== At1g53050 (F8L10.9 protein), Arabidopsis thaliana ==

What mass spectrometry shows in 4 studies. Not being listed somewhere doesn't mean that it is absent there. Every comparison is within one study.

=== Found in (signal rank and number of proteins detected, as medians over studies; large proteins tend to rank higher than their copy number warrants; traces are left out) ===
* embryo | rank 660 of 1900 (1 study)
* whole plant | rank 6600 of 10000 (1 study)

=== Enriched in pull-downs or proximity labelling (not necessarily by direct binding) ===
* CASP1-TurboID vs cytosolic TurboID [streptavidin pull-downs from roots of Arabidopsis thaliana seedlings fed biotin]: quantified only in CASP1-TurboID (n=3)
* NRL5-miniTurbo pull-down vs promoter-only YFP-miniTurbo, both on control plates [miniTurbo proximity-labelling pull-downs from Arabidopsis thaliana seedlings]: 14× (n=6)
* NRL5 P335L-miniTurbo pull-down vs promoter-only YFP-miniTurbo, both on control plates [miniTurbo proximity-labelling pull-downs from Arabidopsis thaliana seedlings]: 8.3× (n=6)